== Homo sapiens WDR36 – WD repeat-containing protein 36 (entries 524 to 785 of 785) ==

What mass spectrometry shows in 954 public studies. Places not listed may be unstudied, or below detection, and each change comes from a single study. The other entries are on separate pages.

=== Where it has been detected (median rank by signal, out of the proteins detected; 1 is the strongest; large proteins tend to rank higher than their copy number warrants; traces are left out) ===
prostate cancer organoids	#3700 of 7100 (1 study)
liver metastasis	#3600 of 7000 (1 study)
endometrium	#2800 of 4000 (1 study)
dermal lymphatic endothelial cells	#3000 of 4600 (1 study)
kidney	#3600 of 6400 (1 study)
breast	#3400 of 5900 (1 study)
adrenal gland	#3700 of 6900 (2 studies, 3600 to 3900)
iPSC-derived midbrain progenitor cells	#3700 of 6700 (1 study)
tonsil	#3200 of 5000 (1 study)
cerebral organoids	#3600 of 6100 (7 studies, 1200 to 4200)
liver	#3800 of 7000 (3 studies, 2600 to 4400)
transplanted colon organoids	#3200 of 4700 (1 study)
kidney tubulointerstitium	#3800 of 6800 (1 study)
midbrain organoids	#3700 of 6300 (1 study)
iPSC-derived retinal pigment epithelium	#4000 of 7600 (1 study)
double-positive cells	#3500 of 5800 (1 study)
LX-2 cells	#4000 of 7300 (2 studies, 3400 to 4600)
neurons	#3600 of 5800 (1 study)
head and neck squamous cell carcinoma tumor	#4600 of 9200 (1 study)
KURAMOCHI cells	#3400 of 5100 (1 study)
retinal pigment epithelium	#4000 of 7100 (1 study)
bone marrow mesenchymal stromal cells	#3700 of 5800 (1 study)
colon mucosa	#3400 of 4900 (1 study)
microglia	#4100 of 7200 (1 study)
cortical organoids	#3900 of 6100 (1 study)
iPSC-derived dopaminergic neurons	#4700 of 8800 (1 study)
exocrine pancreas parenchyma	#3800 of 5900 (1 study)
intestinal epithelial cell monolayers	#3700 of 5500 (1 study)
tumor	#4000 of 6200 (1 study)
pleura	#3800 of 5500 (1 study)
pelvis bone marrow	#3800 of 5500 (1 study)
bronchial epithelial cells (Homo sapiens with Severe acute respiratory syndrome-related coronavirus)	#3800 of 5400 (1 study)
bronchial epithelial cells	#3800 of 5500 (1 study)
synovial fibroblasts	#4000 of 6000 (1 study)
articular chondrocytes	#4400 of 7200 (1 study)

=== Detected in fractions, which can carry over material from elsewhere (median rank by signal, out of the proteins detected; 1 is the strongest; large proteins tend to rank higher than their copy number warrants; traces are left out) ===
HEK293 cells, chromatin	#150 of 4500 (1 study)
RPE1 cells, chromatin	#190 of 4600 (1 study)
HCT116 cells, nucleus	#160 of 3100 (4 studies, 120 to 470)
HEK293 cells, Sarkosyl-soluble fraction	#200 of 3300 (1 study)
naive pluripotent stem cells, chromatin	#340 of 5600 (1 study)
foreskin fibroblasts, nucleus	#380 of 4500 (1 study)
KBM-7 cells, chromatin	#340 of 3200 (1 study)
H1299 cells, nuclear inclusions	#360 of 3300 (1 study)
Huh7 cells, nucleus	#480 of 4200 (1 study)
colorectal cancer organoids, culture medium	#480 of 3700 (1 study)
U2OS cells, chromatin	#510 of 3600 (2 studies, 220 to 810)
PC-3 cells, membranes	#580 of 4600 (1 study)
fibroblasts, nucleus (Homo sapiens with Murine respirovirus)	#720 of 6600 (1 study)
fibroblasts, nucleus	#730 of 6600 (1 study)
HEK293F cells, nucleus	#680 of 5100 (1 study)
iPSC-derived cardiac fibroblast matrix, decellularized extracellular matrix	#760 of 5700 (1 study)
REH cells, nucleus	#400 of 1400 (1 study)
SU-DHL-5 cells, chromatin	#690 of 3400 (1 study)
HEK293T cells, microsomes	#980 of 6400 (1 study)
BEAS-2B cells, nucleus	#760 of 3600 (1 study)
HAP1 cells, nucleus	#650 of 2400 (1 study)
U2OS cells, nucleus	#780 of 3100 (1 study)
HEK293 cells, nucleoplasm	#830 of 3400 (1 study)
NCI-H358 tumoroids, extracellular matrix extract	#740 of 2500 (1 study)
metastatic melanoma tissue, extracellular vesicles	#1300 of 6000 (1 study)
HEK293T cells, REEP5-positive ER membrane vesicles	#1000 of 3700 (1 study)
K562 cells, NP-40-soluble fraction	#1400 of 5400 (1 study)
MDA-MB-231 cells, nucleus	#1400 of 4600 (1 study)
IMR-90 cells, insoluble fraction	#1800 of 7300 (1 study)
engineered vascular tissue, ECM-enriched extract (guanidine)	#2100 of 7800 (1 study)

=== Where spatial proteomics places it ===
nucleus	U2OS cells, NCI-H1568 cells, NCI-H1975 cells, NCI-H2009 cells, NCI-H727 cells, Flp-In 293 cells, SGBS adipocytes, iNeurons, CFBE41o- cells
nucleolus	HEK293 cells, THP-1 cells, HCT116 cells

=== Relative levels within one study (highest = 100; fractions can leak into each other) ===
HCC2157 cells 100, HCC1599 cells 65, MDA-MB-468 cells 62, MDA-MB-231 cells 62, down to HCC1937 cells 40
KOPN-8 cells cell surface 100, BV-173 cells cell surface 42, REH cells cell surface 33, EBV B lymphoblastoid cells cell surface 32, down to SUP-B15 cells cell surface 18
HEL92.1.7 cells 100, ME-1 cells 95, HL-60 cells 94, SIG-M5 cells 92, down to MM1 cells 38
RPMI-7951 cells 100, A375 cells 99, G-361 cells 78, SK-MEL-3 cells 72, down to SK-MEL-1 cells 50
KYSE-270 cells 100, SU.86.86 cells 66, COR-L24 cells 23, TT cells 20
embryonic stem cells 100, 2102Ep cells 83
induced pluripotent stem cells 100, iPSC-derived endothelial cells 28, HUVEC 27
HCT116 cells 100, HEK293T cells 75, U2OS cells 62, RPE1 cells 49
HLF cells 100, HLE cells 98, HepG2 cells 91, PLC/PRF/5 cells 77, down to HuH-6 cells 45
K562 cells 100, SK-MEL-2 cells 90, SK-MEL-147 cells 89, A431 cells 75, down to MCF7 cells 50
MIA PaCa-2 cells 100, Panc 10.05 cells 74, HPAC cells 71, PANC-1 cells 54, down to AsPC-1 cells 54
HLF cells 100, HLE cells 98, HepG2 cells 91, PLC/PRF/5 cells 77, down to Huh-6 cells 45
NIH:OVCAR-3 cells 100, ES-2 cells 90, A2780 cells 88, IGROV1 cells 69, down to KURAMOCHI cells 19
fractions of neural stem cells: nucleus 100, whole 18, cytosol 17
fractions of MDA-MB-231 cells: small extracellular vesicles 100, large extracellular vesicles 79, blebbisomes 50, motile vesicles 30

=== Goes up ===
EBV infection (2 days) vs uninfected — primary B cells isolated from human peripheral blood and cultured — 1.8x (n=3)
EBV infection (4 days) vs uninfected — primary B cells isolated from human peripheral blood and cultured — 1.8x (n=3)
colon tumour vs non-tumour mucosa — extracellular vesicles isolated from the interstitium of human colon tissue — 4.7x (n=10)
colorectal cancer tumor vs adjacent normal tissue — colon tissue from colorectal cancer patients — 2.2x (n=45)
colorectal adenocarcinoma vs matched benign colonic mucosa — colorectal adenocarcinoma tissue of colorectal cancer patients vs colonic mucosa of colorectal cancer patients — 1.9x (n=15)
invasive carcinoma vs FOXJ1-negative epithelium — laser-microdissected epithelial cells from human fallopian tube lesions and high-grade serous carcinoma — 1.6x (n=6)
HCMV infection (72 h) vs mock, in wild-type cells — human HFF-1 foreskin fibroblasts — 1.7x (n=4)
HCMV infection (72 h) vs mock, in ZAP knockout cells — human HFF-1 foreskin fibroblasts — 1.6x (n=4)
narciclasine (24 h) vs DMSO — human HMC3 microglial cells — 1.5x (n=3)
MERS-CoV infection (24 h) vs mock — human Huh7 hepatoma cells — 1.3x (n=3)
iPSC 201B7 vs parental dermal fibroblasts — human induced pluripotent stem cells 201B7 vs human dermal fibroblasts HDF1388 in culture — 3.2x (n=3)
chronic BRAF-inhibitor resistant vs parental, both DMSO-treated — human K029A melanoma cells — 1.4x (n=3)
hepatocellular carcinoma tumor vs adjacent non-tumor tissue — liver tissue from patients with hepatocellular carcinoma — 1.9x (n=124)
hepatocellular carcinoma tumor vs adjacent non-tumorous liver — immune cell-depleted cell pellets (tumor, hepatocyte and stromal cells) from liver tissue of patients with hepatocellular carcinoma — 1.9x (n=29)
classical Hodgkin lymphoma cells vs small lymphocytic lymphoma cells — laser-microdissected cells from FFPE lymph node tissue of a patient with composite lymphoma — 2.1x (n=4, technical repeats)
stimulation (anti-CD3/CD28, IL-12, IL-18, 18 h) vs IL-2 only — IL-2 expanded human MAIT cells isolated from blood and cultured — 1.8x (n=4)
IGF1 supplementation vs none, day 3 of differentiation — primary human myotubes differentiated in culture from skeletal muscle myoblasts in serum-free medium — 2x (n=4)
IGF1 supplementation vs none, day 5 of differentiation — primary human myotubes differentiated in culture from skeletal muscle myoblasts in serum-free medium — 1.7x (n=4)
IGF1 supplementation vs none, day 7 of differentiation — primary human myotubes differentiated in culture from skeletal muscle myoblasts in serum-free medium — 1.6x (n=4)
IGF1 supplementation vs none, day 8 of differentiation — primary human myotubes differentiated in culture from skeletal muscle myoblasts in serum-free medium — 1.7x (n=4); this study has 4 more such comparisons
PRLX-93936 (500 nM, 10 h) vs DMSO — human PANC-1 pancreatic cancer cells — 1.7x (n=3)
cisplatin-induced drug-resistant cells vs parental — single human PC3 prostate cancer cells — 1.7x (n=72)
signet ring carcinoma cells vs non-cancerous epithelial cells — laser-microdissected cells from formalin-fixed prostate tissue of a patient with signet ring cell carcinoma — 1.9x (n=3)
12 h after enzymatic dissociation vs undissociated monolayer — human induced pluripotent stem cell-derived retinal pigment epithelium monolayers — 1.4x (n=3)
48 h after enzymatic dissociation vs undissociated monolayer — human induced pluripotent stem cell-derived retinal pigment epithelium monolayers — 1.5x (n=3)
rosiglitazone vs DMSO (8 days) — in vitro differentiated human SGBS adipocytes — 1.6x (n=3)
10 µM TBBPA vs DMSO (8 days) — in vitro differentiated human SGBS adipocytes — 1.7x (n=4)
10 µM TBBPS vs DMSO (8 days) — in vitro differentiated human SGBS adipocytes — 1.6x (n=4)
10 µM TCBPA vs DMSO (8 days) — in vitro differentiated human SGBS adipocytes — 1.6x (n=4)
10 µM TCBPS vs DMSO (8 days) — in vitro differentiated human SGBS adipocytes — 1.5x (n=4)
abrocitinib 4 weeks vs before treatment, lesional skin — skin tape strips from adults with moderate-to-severe atopic dermatitis, abrocitinib arm — 2.6x (n=11)
chronic vs acute stimulation at day 6 — in vitro stimulated primary human T cells — 2.5x (n=3)
H2O2 (60 min) vs untreated — chromatin fraction of human U2OS cells — 1.6x (n=4)
TNF plus Smac mimetic (7 h) vs untreated — culture supernatant of human U937 cells — quantified only in apoptosis 7h (n=4)
TNF plus Smac mimetic plus IDN-6556 (7 h) vs untreated — culture supernatant of human U937 cells — quantified only in necroptosis 7h (n=4)
TBXT-inhibiting DARPin D4 vs control DARPin E3_5, both with non-targeting sgRNA — human UM-Chor1 chordoma cells expressing Cas9 — 1.7x (n=3)
TA shRNA knockdown vs wild type (10 days) — human WaGa Merkel cell carcinoma cells — 1.5x (n=3)

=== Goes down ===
22Rv1 prostate cancer cells vs benign RWPE-1 cells, both in MEM — human 22Rv1 prostate cancer cells vs human RWPE-1 benign prostate epithelial cells — 2x (n=3)
osteogenic induction for 14 days vs growth medium (day 0), mock control cells — human ASC/TERT1 adipose-derived mesenchymal stem cells carrying an empty vector — 1.6x (n=3)
24 h after induction vs uninduced, both DMSO vehicle — chromatin fraction of human BLaER1 cells — 2.3x (n=3)
prototypic OROV BeAn infection vs mock — brain organoids derived from human induced pluripotent stem cells — 2.3x (n=3)
hESC-macrophage engraftment vs no macrophages, day 3 — engineered cardiac microtissues from human embryonic stem cell-derived cardiomyocytes and fibroblasts — 1.9x (n=7)
day 25 vs day 0 of differentiation — human cerebral organoids derived from stem cells — 1.5x (n=4)
day 43 vs day 0 of differentiation — human cerebral organoids derived from stem cells — 2x (n=4)
day 70 vs day 0 of differentiation — human cerebral organoids derived from stem cells — 2.3x (n=4)
day 120 vs day 0 of differentiation — human cerebral organoids derived from stem cells — 2.3x (n=4)
1% O2 vs 20% O2 for 7 days — primary human coronary artery endothelial cells cultured for 7 days — 1.7x (n=5)
cortical organoids (IDMA medium) vs undifferentiated iPSCs — 10-week cortical organoids differentiated from human induced pluripotent stem cells vs human induced pluripotent stem cells (UCLiOO017-A-1 line) — 5.9x (n=3)
cortical organoids (BrainPhys medium) vs undifferentiated iPSCs — 10-week cortical organoids differentiated from human induced pluripotent stem cells vs human induced pluripotent stem cells (UCLiOO017-A-1 line) — 9.9x (n=3)
Plasmax vs EMEM culture medium — human CRL-1620 brain cancer cells — quantified only in EMEM (n=3)
17-AAG vs DMSO, in wild-type cells — human cultured cell line — 1.6x (n=3)
14 days of differentiation (PBS) vs undifferentiated — human neural stem cells differentiated in culture for 14 days vs human neural stem cells in culture — 2.1x (n=3)
embryoid bodies vs iPSCs — embryoid bodies differentiated from human hi12 iPSCs vs human hi12 induced pluripotent stem cells — 1.4x (n=3)
polychromatophilic stage vs late basophilic stage — FACS-sorted erythroid cells from in vitro differentiation of human CD34+ hematopoietic stem and progenitor cells — 1.6x (n=4)
orthochromatic stage vs polychromatophilic stage — FACS-sorted erythroid cells from in vitro differentiation of human CD34+ hematopoietic stem and progenitor cells — 2.1x (n=4)
doxycycline-induced EWSR1-FLI1 knockdown vs untreated — human EW-7 Ewing sarcoma cells with doxycycline-inducible EWSR1-FLI1 shRNA — 1.5x (n=3)
gefitinib-resistant HCC827/GR vs parental HCC827 — human HCC827 lung adenocarcinoma cells — 1.6x (n=3)
CSC-enriched spheroids in serum-free 3D culture vs adherent parental cells in serum-containing medium — human HCT116 colorectal cancer cells — 2.5x (n=3)
OX40L overexpression vs wild type — human HEK293T cells — 1.7x (n=4)
chronic heat stress 39 °C for 4 days vs 37 °C, Hsp90α knockout — human HEK293T cells — 2.1x (n=3)
chronic heat stress 39 °C for 4 days vs 37 °C, Hsp90β knockout — human HEK293T cells — 1.7x (n=3)
TSPAN2 overexpression vs CD63 overexpression — extracellular vesicles from human HEK-293T cells — 1.6x (n=3)
cysteine-free medium vs complete medium (24 h) — human HEK293T cells — 1.6x (n=4)
day 11 vs day 7 of culture — human hematopoietic stem cells cultured ex vivo — 3x (n=4)
sodium butyrate (0.5 mM, 5 days) vs undifferentiated — human HL-60 clone 15 cells — 1.6x (n=4)
sodium butyrate plus IL-5 (5 days) vs undifferentiated — human HL-60 clone 15 cells — 1.6x (n=4)
miR-940 overexpression vs control pre-miR transfection — human HT-1080 fibrosarcoma cells — 1.6x (n=4)
ionizing radiation-induced senescence vs proliferating cells — human hTERT RPE-1 retinal pigment epithelial cells — 2.8x (n=4)
day 7 vs day 0 of differentiation — human imBMEP-A immortalized bone marrow erythroid progenitor cells — 3.8x (n=8)
DMAG-17 (3 days) vs untreated — proliferative early-passage human IMR90 lung fibroblasts — 1.9x (n=3)
induced hepatocytes vs iPSCs, both control — induced hepatocytes differentiated from human iPSCs in culture vs human induced pluripotent stem cells — 2.6x (n=5)
Ngn2-induced neurons (18 days) vs hiPSCs — human hiPSC-derived Ngn2-induced neurons vs human hiPSCs — 3.6x (n=2)
day 1 vs day 0 of neuronal differentiation — H9 human embryonic stem cells differentiating into induced neurons by NGN2 induction — 1.8x (n=2)
day 2 vs day 0 of neuronal differentiation — H9 human embryonic stem cells differentiating into induced neurons by NGN2 induction — 2x (n=2)
day 4 vs day 0 of neuronal differentiation — H9 human embryonic stem cells differentiating into induced neurons by NGN2 induction — 2.3x (n=2)
day 6 vs day 0 of neuronal differentiation — H9 human embryonic stem cells differentiating into induced neurons by NGN2 induction — 2.6x (n=2); this study has 3 more such comparisons
9 days of differentiation vs undifferentiated iPSCs — human iPSC-derived NGN2-induced glial-free excitatory neurons (igNeurons) differentiated from iPSCs — 4.2x (n=3)
day 40 neurons vs undifferentiated iPSCs — human iPSC-derived NGN2-induced glial-free excitatory neurons (igNeurons) differentiated from iPSCs — 8.2x (n=3)
day 7 of neuronal induction vs undifferentiated iPSCs — human iPSC-derived cells carrying doxycycline-inducible NGN2, cultured feeder-free — 2.5x (n=3)
day 14 of neuronal induction vs undifferentiated iPSCs — human iPSC-derived cells carrying doxycycline-inducible NGN2, cultured feeder-free — 2.3x (n=3)
day 60 vs day 5 of maturation, cTnC D65A mutant — human iPSC-derived cardiomyocytes — 3.5x (n=3)
iPSC-derived endothelial cells (day 21) vs undifferentiated iPSCs — human iPSC-derived endothelial cells vs human induced pluripotent stem cells — 3.3x (n=3)
day 17 of differentiation vs day 0 — human induced pluripotent stem cells differentiated into keratinocytes in culture — 2.8x (n=5)
day 3 of neuronal differentiation vs undifferentiated iPSCs — human KOLF2.1J iPSCs differentiated into neurons in culture — 1.5x (n=5)
day 7 of neuronal differentiation vs undifferentiated iPSCs — human KOLF2.1J iPSCs differentiated into neurons in culture — 2.5x (n=5)
day 10 of neuronal differentiation vs undifferentiated iPSCs — human KOLF2.1J iPSCs differentiated into neurons in culture — 3.9x (n=5)
day 14 of neuronal differentiation vs undifferentiated iPSCs — human KOLF2.1J iPSCs differentiated into neurons in culture — 4.2x (n=5); this study has 2 more such comparisons
day 13 of differentiation vs day 0 iPSCs — human Ff-I01 iPSCs differentiated into hepatocyte-like cells in 2D culture — 1.6x (n=3)
day 17 of differentiation vs day 0 iPSCs — human Ff-I01 iPSCs differentiated into hepatocyte-like cells in 2D culture — 2.5x (n=2)
day 21 of differentiation vs day 0 iPSCs — human Ff-I01 iPSCs differentiated into hepatocyte-like cells in 2D culture — 2.9x (n=3)
basal-out suspension culture vs Matrigel culture, both in differentiation medium for 6 days — human jejunal enteroids derived from adult stem cells — 1.8x (n=4)
apical-out suspension culture vs Matrigel culture, both in differentiation medium for 6 days — human jejunal enteroids derived from adult stem cells — 5.3x (n=4)
PMA vs untreated, in SNORD127-inactivated cells — human K562 cells with SNORD127 gene inactivated — 1.6x (n=3)
ATP6V1E1 knockdown vs non-targeting control — lysosomes isolated by Lyso-IP from human K562 CRISPRi cells (total lysosomal extract) — 2.1x (n=3)
10 nM R1881 vs ethanol vehicle — human LNCaP cells grown in charcoal-stripped serum medium — 1.8x (n=3)
day 15 of differentiation vs day 0, wild type — human LUHMES cells differentiated towards neurons in culture — 3.5x (n=3)
TGF-β1 (10 days) vs untreated — human MCF10A cells — 1.4x (n=2)
palbociclib (7 days) vs DMSO, in serum-containing medium — human MDA-MB-231 breast cancer cells — 2.2x (n=2)
palbociclib (7 days) vs DMSO, serum-free medium for the last 24 h — human MDA-MB-231 breast cancer cells — 1.8x (n=3)
day 21 neural stem cells vs day 0 iPSCs — 3D neural stem cell spheroids derived from human SBAD2 iPSCs by neural induction vs human SBAD2 induced pluripotent stem cells — 3.6x (n=5)
500 nM brequinar (7 days) vs DMSO — human PaTu-8902 pancreatic cancer cells — 1.5x (n=3)
5 uM brequinar (7 days) vs DMSO — human PaTu-8902 pancreatic cancer cells — 2.9x (n=3)
5 uM brequinar (24 h) vs DMSO — human PaTu-8988T pancreatic cancer cells — 1.3x (n=3)
day 3 vs day 0 of neuronal induction, 2D culture — human ReNcell neural stem cells differentiated into neurons — 1.9x (n=2)
day 8 vs day 0 of neuronal induction, 2D culture — human ReNcell neural stem cells differentiated into neurons — 2.7x (n=2)
day 18 vs day 0 of neuronal induction, 2D culture — human ReNcell neural stem cells differentiated into neurons — 2.3x (n=2)
day 3 vs day 0 of neuronal induction, 3D culture — human ReNcell neural stem cells differentiated into neurons — 1.6x (n=2)
day 8 vs day 0 of neuronal induction, 3D culture — human ReNcell neural stem cells differentiated into neurons — 1.3x (n=2)
palbociclib 6 days vs 2 days — human RPE1 cells arrested in G1 with palbociclib — 1.4x (n=3)
palbociclib alone (enlarged) vs palbociclib plus Torin1 for 6 days — human RPE1 cells arrested in G1 with palbociclib — 1.3x (n=3)
6 h recovery vs no recovery after 1.75 mM formaldehyde, wild type — DNA-cross-linked proteins purified (PxP) from human RPE1 cells — 4.9x (n=3)
differentiated vs undifferentiated, wild type — human SH-SY5Y neuroblastoma cells — 2.1x (n=3)
8 days vs 0 min of differentiation — human pluripotent stem cells differentiating into cerebral organoids — 1.3x (n=4)
PMA-differentiated M0 macrophages vs undifferentiated THP-1 monocytes — PMA-differentiated human THP-1 macrophages vs human THP-1 cells — 1.6x (n=3)

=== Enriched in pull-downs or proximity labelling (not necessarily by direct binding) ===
GFP-ELOF1 pull-down vs GFP alone, untreated — GFP pull-downs from chromatin-enriched fractions of human cells — 14x (n=4)
GFP-ELOF1 pull-down vs GFP alone, after UV — GFP pull-downs from chromatin-enriched fractions of human cells — 12x (n=4)
mutant GFP-ELOF1 pull-down vs GFP alone, untreated — GFP pull-downs from chromatin-enriched fractions of human cells — 44x (n=4)
mutant GFP-ELOF1 pull-down vs GFP alone, after UV — GFP pull-downs from chromatin-enriched fractions of human cells — 26x (n=4)
45S rRNA FISH+ labeling vs control — streptavidin pull-downs of biotinylated proteins from fixed human cultured cells — 17x (n=3)
ADAR1 p110 wild-type bait vs GFP control bait, no interferon — tagged-bait pull-downs from human Flp-In T-REx 293 cells — quantified only in p110 WT untreated (n=3)
ADAR1 p150 wild-type bait vs GFP control bait, no interferon — tagged-bait pull-downs from human Flp-In T-REx 293 cells — quantified only in p150 WT untreated (n=2)
ADAR1 p110 EAA mutant bait vs GFP control bait, no interferon — tagged-bait pull-downs from human Flp-In T-REx 293 cells — quantified only in p110 EAA untreated (n=3)
ADAR1 p150 EAA mutant bait vs GFP control bait, no interferon — tagged-bait pull-downs from human Flp-In T-REx 293 cells — quantified only in p150 EAA untreated (n=3); this study has 3 more such comparisons
BirA-ADAR1 p110 vs BirA-GFP, untreated — BioID proximity-labeling pull-downs from human Flp-In T-REx 293 cells — quantified only in p110 untreated (n=3)
BirA-ADAR1 p110 vs BirA-GFP, both interferon alpha 2a treated — BioID proximity-labeling pull-downs from human Flp-In T-REx 293 cells — quantified only in p110 IFN (n=3)
BirA-ADAR1 p110 vs BirA-GFP, both poly(I:C) treated — BioID proximity-labeling pull-downs from human Flp-In T-REx 293 cells — quantified only in p110 poly(I:C) (n=3)
BirA-ADAR1 p110 EAA mutant vs BirA-GFP, untreated — BioID proximity-labeling pull-downs from human Flp-In T-REx 293 cells — quantified only in p110 EAA untreated (n=3); this study has 2 more such comparisons
SRBD1-HA pull-down vs parental cells without HA tag — anti-HA pull-downs from formaldehyde-crosslinked human HAP1 cells — 2.4x (n=4)
TOM20-miniTurbo BioID vs CPT1A-miniTurbo BioID control — streptavidin pull-downs of biotinylated proteins from human HCT116 cells expressing endogenous miniTurbo fusions — 2.8x (n=2)
anti-IGF2BP3 pull-down vs control IgG, DMSO vehicle — anti-IGF2BP3 or control IgG immunoprecipitates from human HCT116 cells — 23x (n=3)
anti-IGF2BP3 pull-down vs control IgG, tunicamycin — anti-IGF2BP3 or control IgG immunoprecipitates from human HCT116 cells — 25x (n=3)
anti-IGF2BP3 pull-down with RNase wash vs control IgG, DMSO vehicle — anti-IGF2BP3 or control IgG immunoprecipitates from human HCT116 cells — 30x (n=3)
UTP4-GFP pull-down vs control — anti-GFP pull-downs from human HCT116 cells — 7.9x (n=3)
RPS3A-GFP pull-down vs untagged control — anti-GFP pull-downs from human HCT116 cells — 2.5x (n=3)
TSR1-GFP pull-down vs untagged control — anti-GFP pull-downs from human HCT116 cells — 2.4x (n=3)
PES1-GFP pull-down vs untagged control — anti-GFP pull-downs from human HCT116 cells — 3.2x (n=5)
GTPBP4-GFP pull-down vs untagged control — GFP-trap pull-downs from human HCT116 cells — 3.2x (n=3)
G73,74A FUBI-eS30-StHA pull-down vs HASt-GFP pull-down — StrepTactin pull-downs from human HEK293 Flp-In T-REx cells — quantified only in G73,74A mutant (n=3)
G74V FUBI-eS30-StHA pull-down vs HASt-GFP pull-down — StrepTactin pull-downs from human HEK293 Flp-In T-REx cells — quantified only in G74V mutant (n=3)
full-length RNPS1-TurboID vs NLS-TurboID control — streptavidin pull-downs of biotinylated proteins from human HEK293 Flp-In T-REx cells expressing FLAG-TurboID constructs — 10x (n=4)
RNPS1 C-terminal deletion-TurboID vs NLS-TurboID control — streptavidin pull-downs of biotinylated proteins from human HEK293 Flp-In T-REx cells expressing FLAG-TurboID constructs — 3.4x (n=4)
full-length RNPS1-UltraID vs NLS-UltraID control — streptavidin pull-downs of biotinylated proteins from human HEK293 Flp-In T-REx cells expressing Myc-UltraID constructs — quantified only in RNPS1 full-length (n=4)
tLT330-BirA*Flag pull-down vs BirA*Flag alone — streptavidin pull-downs from human HEK293 cells — 3.2x (n=3)
GNL3-BirA BioID (doxycycline + biotin) vs doxycycline only — streptavidin pull-downs of biotinylated proteins from human HEK293 Flp-In T-REx cells carrying doxycycline-inducible GNL3-BirA-FLAG — quantified only in GNL3 BioID (n=3)
wild-type eGFP-FUS co-IP vs FLAG-eGFP control co-IP — anti-GFP co-IPs from human HEK293T cells expressing eGFP-tagged proteins — 68x (n=3)
P525L eGFP-FUS co-IP vs FLAG-eGFP control co-IP — anti-GFP co-IPs from human HEK293T cells expressing eGFP-tagged proteins — 83x (n=3)
3xFLAG-RRP1B pull-down vs empty FLAG vector, with non-targeting siRNA — anti-FLAG pull-downs from human HEK293T cells — quantified only in RRP1B siCTRL (n=3)
ZBTB11-GFP pull-down vs GFP alone — anti-GFP chromatin pull-downs from human HEK293T cells with doxycycline-induced GFP-tagged protein — quantified only in ZBTB11-GFP (n=2)
ZBTB7A-GFP pull-down vs GFP alone — anti-GFP chromatin pull-downs from human HEK293T cells with doxycycline-induced GFP-tagged protein — quantified only in ZBTB7A-GFP (n=2)
FLAG-SpCas9 wild type pull-down vs FLAG empty vector — anti-FLAG pull-downs from human HEK293T cells — 3.7x (n=3)
FLAG-SpCas9 EAAE mutant pull-down vs FLAG empty vector — anti-FLAG pull-downs from human HEK293T cells — 2.5x (n=2)
K1 anti-dsRNA antibody pull-down vs control, after RNase T1 treatment — anti-dsRNA antibody pull-downs from RNase T1-treated human HEK293T cell lysate — quantified only in K1 antibody (n=4)
GFP-USP7 pull-down vs GFP alone — anti-GFP pull-downs from human K562 cells — 8.5x (n=3)
NDP52 IP vs control IP, both irradiated — human Group 3 medulloblastoma cells — 2.5x (n=3)
YFP-PML pull-down vs wild-type control pull-down, both treated with 1 uM arsenic for 2 h — anti-GFP nanobody pull-downs from nuclear extracts of human U2OS cells — 3.1x (n=4)

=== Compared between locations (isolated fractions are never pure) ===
blood outgrowth endothelial cells vs umbilical vein endothelial cells, both untreated — Homo sapiens — 1.5x lower (n=3)
nucleus vs cytosol, resting cells — Homo sapiens CD4+ T cells — 7.7x higher (n=3)
isolated cerebral vessels vs bulk cortical tissue — cortical brain tissue of healthy adult humans — 8x higher (n=4)
nucleus vs cytoplasm in mock-infected cells — Homo sapiens cultured cells — 660x higher (n=4)
embryonic stem cells vs foreskin fibroblasts — Homo sapiens — quantified only in hESCs (n=3)
FOXJ1-positive vs FOXJ1-negative epithelium — laser-microdissected epithelial cells from human fallopian tube lesions and high-grade serous carcinoma — 1.9x lower (n=25)
fibroblasts vs iPSCs — Homo sapiens — 1.6x lower (n=3)
foreskin fibroblasts vs H9 embryonic stem cells — Homo sapiens — 1.4x lower (n=3)
nuclear vs cytoplasmic fraction, mock-infected — Homo sapiens foreskin fibroblasts — 82x higher (n=3)
HCT116 vs HCT15 cells, both with BSA vehicle — Homo sapiens — 1.6x higher (n=6)
nuclear fraction vs cytoplasmic fraction — Homo sapiens HEK293F cells — 12x higher (n=4)
HLE cells vs PH5CH hepatocytes — Homo sapiens — 1.6x higher (n=3)
HUVECs vs iPSCs — Homo sapiens — 3.3x lower (n=3)
KURAMOCHI vs OVSAHO cells — Homo sapiens — 1.8x lower (n=6)
KURAMOCHI vs NIHOVCAR3 cells — Homo sapiens — 4.8x lower (n=6)
KURAMOCHI vs CAOV3 cells — Homo sapiens — 2.2x lower (n=6)
CD44-negative GLAST-negative oligodendrocyte-like cells vs CD44-positive GLAST-positive astrocyte-like cells — sorted cells of the IDH1-mutant astrocytoma-derived line LGG275 after growth factor withdrawal — 1.6x higher (n=3)
MoVes vs small EVs — extracellular vesicles from human MDA-MB-231 breast cancer cells — 3.1x lower (n=3)
nucleus vs whole cell input — human neural stem cells — 5.6x higher (n=4)
nucleus vs cytosol — human neural stem cells — 5.8x higher (n=4)
hSYN1::dTomato+ neurons vs SOX2::EGFP+ progenitors at day 40 — Homo sapiens — 1.6x lower (n=3)
RKO cells vs iPSCs — Homo sapiens — 1.6x higher (n=3)

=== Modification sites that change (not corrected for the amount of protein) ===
S730 phosphorylation (Q8NI36): 30 min anti-IgM stimulation vs unstimulated, both with DMSO solvent — human BL-2 Burkitt lymphoma cells — 2x higher (n=2)
S807 phosphorylation (Q8NI36): 10% serum (10 min) vs untreated — human DLD-1 cells — 2.3x lower (n=4)
S807 phosphorylation (Q8NI36): 10% serum (10 min) vs untreated — human HaCaT cells — 2.6x lower (n=4)